## TCEAL2 (Transcription elongation factor A protein-like 2) in Homo sapiens [Q9H3H9]

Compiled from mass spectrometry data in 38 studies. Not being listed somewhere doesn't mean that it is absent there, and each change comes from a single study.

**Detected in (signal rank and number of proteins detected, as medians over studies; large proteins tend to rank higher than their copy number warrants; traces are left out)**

aortic smooth muscle cells [rank 1200 of 5300 (1 study)]
neurons [rank 1600 of 5800 (1 study)]
Merkel cell carcinoma xenograft tumor (Homo sapiens with Mus musculus) [rank 2200 of 11000 (1 study)]
double-positive cells [rank 2000 of 5800 (1 study)]
neural progenitor cells [rank 2500 of 5700 (1 study)]
cerebellum [rank 2100 of 3800 (3 studies, 1800 to 2300)]
DAOY cells [rank 3000 of 7000 (1 study)]
pancreatic islets [rank 3200 of 6900 (1 study)]
articular chondrocytes [rank 3300 of 7200 (1 study)]
induced pluripotent stem cells [rank 3500 of 8000 (3 studies, 3100 to 5900)]
iPSC-derived neurons [rank 3600 of 8100 (3 studies, 3300 to 4900)]
telencephalic organoids [rank 3200 of 5900 (1 study)]
dentate gyrus [rank 2900 of 4900 (1 study)]
embryonic stem cells [rank 4000 of 9000 (1 study)]
cerebral organoids [rank 3400 of 6500 (2 studies, 3000 to 3800)]
mesenchymal stem cells [rank 4000 of 6300 (1 study)]
pancreatic neuroendocrine neoplasm [rank 4200 of 7000 (1 study)]
cortical organoids [rank 4000 of 6100 (1 study)]
induced neurons [rank 4600 of 7600 (1 study)]
COR-L24 cells [rank 5200 of 8500 (1 study)]
hippocampal graft (Homo sapiens with Mus musculus) [rank 5100 of 7600 (1 study)]
foreskin fibroblasts [rank 5900 of 9000 (1 study)]
iPSC-derived neural cells [rank 5800 of 8300 (1 study)]
embryoid bodies [rank 6200 of 9500 (1 study)]

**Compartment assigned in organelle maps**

nucleus [iNeurons]

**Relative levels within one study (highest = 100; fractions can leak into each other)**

embryonic stem cells 100, embryoid bodies 86, foreskin fibroblasts 42

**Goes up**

osteogenic induction for 14 days vs growth medium (day 0), mock control cells, in human ASC/TERT1 adipose-derived mesenchymal stem cells carrying an empty vector: 1.6x (n=3)
cortical organoids (IDMA medium) vs undifferentiated iPSCs, in 10-week cortical organoids differentiated from human induced pluripotent stem cells vs human induced pluripotent stem cells (UCLiOO017-A-1 line): 3x (n=3)
Torin plus CK2 inhibitor vs Torin alone, in cultured human cells (FamC set): 1.6x (n=4)
14 days on 3D PDMS scaffolds vs day 0, in CD34-positive hematopoietic stem cells from mobilized peripheral blood of healthy donors, expanded in vitro: 2.5x (n=4)
erdafitinib-resistant vs parental, in human JMSU1 bladder cancer cells: 1.9x (n=3)
large cell neuroendocrine carcinoma vs adenocarcinoma, in early-stage non-small cell lung cancer tumours: 9.3x (n=10)

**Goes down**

rosiglitazone vs solvent control, in adipocytes differentiated in culture from stromal vascular fraction cells of human subcutaneous adipose tissue: 1.9x (n=7)
embryoid bodies vs iPSCs, in embryoid bodies differentiated from human hi12 iPSCs vs human hi12 induced pluripotent stem cells: 2x (n=3)
embryoid body differentiation vs undifferentiated stem cells, in embryoid bodies differentiated from human HS980 embryonic stem cells vs human HS980 embryonic stem cells: 4x (n=3)
day 4 vs day 0 of neuronal differentiation, in H9 human embryonic stem cells differentiating into induced neurons by NGN2 induction: 1.5x (n=2)
day 6 vs day 0 of neuronal differentiation, in H9 human embryonic stem cells differentiating into induced neurons by NGN2 induction: 2.2x (n=2)
day 8 vs day 0 of neuronal differentiation, in H9 human embryonic stem cells differentiating into induced neurons by NGN2 induction: 3.4x (n=2)
day 10 vs day 0 of neuronal differentiation, in H9 human embryonic stem cells differentiating into induced neurons by NGN2 induction: 3x (n=2)
day 12 vs day 0 of neuronal differentiation, in H9 human embryonic stem cells differentiating into induced neurons by NGN2 induction: 2.6x (n=2)
day 7 of neuronal induction vs undifferentiated iPSCs, in human iPSC-derived cells carrying doxycycline-inducible NGN2, cultured feeder-free: 2.2x (n=3)
day 14 of neuronal induction vs undifferentiated iPSCs, in human iPSC-derived cells carrying doxycycline-inducible NGN2, cultured feeder-free: 1.6x (n=3)
day 17 of differentiation vs day 0, in human induced pluripotent stem cells differentiated into keratinocytes in culture: quantified only in Day 0 (n=5)
day 3 of neuronal differentiation vs undifferentiated iPSCs, in human KOLF2.1J iPSCs differentiated into neurons in culture: 2x (n=5)
day 10 of neuronal differentiation vs undifferentiated iPSCs, in human KOLF2.1J iPSCs differentiated into neurons in culture: 3x (n=5)
day 14 of neuronal differentiation vs undifferentiated iPSCs, in human KOLF2.1J iPSCs differentiated into neurons in culture: 2.4x (n=5)
day 21 of neuronal differentiation vs undifferentiated iPSCs, in human KOLF2.1J iPSCs differentiated into neurons in culture: 1.8x (n=5)
H1N1 (MOI 5, 48 h) vs mock infection, in human iPSC-derived (KOLF2.1J) neurons differentiated for 21 days: 1.5x (n=3)
day 4 of differentiation vs day 0 iPSCs, in human Ff-I01 iPSCs differentiated into hepatocyte-like cells in 2D culture: 2.7x (n=2)
day 7 of differentiation vs day 0 iPSCs, in human Ff-I01 iPSCs differentiated into hepatocyte-like cells in 2D culture: 4.1x (n=3)
day 9 of differentiation vs day 0 iPSCs, in human Ff-I01 iPSCs differentiated into hepatocyte-like cells in 2D culture: 5.4x (n=3)
day 11 of differentiation vs day 0 iPSCs, in human Ff-I01 iPSCs differentiated into hepatocyte-like cells in 2D culture: 14x (n=3); this study has 2 more such comparisons
TGF-β1 vs untreated, in human LX-2 hepatic stellate cell line lysates: 2.2x (n=6)
Nutlin-3a (24 h) vs DMSO, in parental cells, in human U2OS osteosarcoma cells: 1.5x (n=10)

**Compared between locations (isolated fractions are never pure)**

nucleus vs cytosol, resting cells, in Homo sapiens CD4+ T cells: 2.8x lower (n=3)
foreskin fibroblasts vs H9 embryonic stem cells, in Homo sapiens: 2.3x lower (n=3)
hSYN1::dTomato+ neurons vs SOX2::EGFP+ progenitors at day 40, in Homo sapiens: 1.7x higher (n=3)
hSYN1::dTomato+ neurons vs SOX2::EGFP+ progenitors at day 90, in Homo sapiens: 1.4x higher (n=3)

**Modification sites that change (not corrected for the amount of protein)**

K52 acetylation (Q9H3H9): MS-275 (3 µM, 24 h) vs untreated, in human HAP1 cells: 2.2x higher (n=3)
K52 acetylation (Q9H3H9): catalytically inactive HDAC1 transgene vs wild type, in human HAP1 cells: 4.2x higher (n=3)
K52 acetylation (Q9H3H9): catalytically inactive HDAC2 transgene vs wild type, in human HAP1 cells: 2.4x higher (n=3)
K52 acetylation (Q9H3H9): HDAC2 knockout with catalytically inactive HDAC2 vs wild type, in human HAP1 cells: 4x higher (n=3)
K52 acetylation (Q9H3H9): HDAC3 knockout with catalytically inactive HDAC3 vs wild type, in human HAP1 cells: 2.2x lower (n=3)
S114 phosphorylation (Q9H3H9): 8 days vs 0 min of differentiation, in human pluripotent stem cells differentiating into cerebral organoids: 1.4x higher (n=4)